# Rattus norvegicus Smn1 (Survival motor neuron protein)

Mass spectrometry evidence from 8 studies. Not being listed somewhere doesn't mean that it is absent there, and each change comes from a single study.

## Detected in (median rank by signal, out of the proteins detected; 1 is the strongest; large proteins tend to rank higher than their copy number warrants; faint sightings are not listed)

* R28 cells: rank 1700 of 4200 (1 study)
* PC12 cells: rank 1900 of 3900 (1 study)
* testis: rank 1800 of 2800 (1 study)
* INS-1 cells: rank 3000 of 5000 (1 study)
* hippocampus: rank 4500 of 7300 (2 studies, 3300 to 5700)
* INS-1E cells: rank 5700 of 10000 (1 study)

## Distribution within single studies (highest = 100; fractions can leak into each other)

* fractions of INS-1E cells: nucleus 100, membranes 53, whole 28, cytoplasm 19

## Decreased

* 3 days of differentiation vs undifferentiated myoblasts — membrane-enriched fraction of rat L6 myoblast cell line differentiated into myotubes — 1.3-fold (n=3)
* 7-day myotubes vs undifferentiated myoblasts — membrane-enriched fraction of rat L6 myoblast cell line differentiated into myotubes — 1.4-fold (n=3)

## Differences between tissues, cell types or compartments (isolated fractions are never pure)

* cytoplasm vs total lysate — Rattus norvegicus INS-1E cells — 1.9-fold lower (n=3)
* membrane fraction vs total lysate — Rattus norvegicus INS-1E cells — 1.5-fold higher (n=3)
* nucleus vs total lysate — Rattus norvegicus INS-1E cells — 3.1-fold higher (n=3)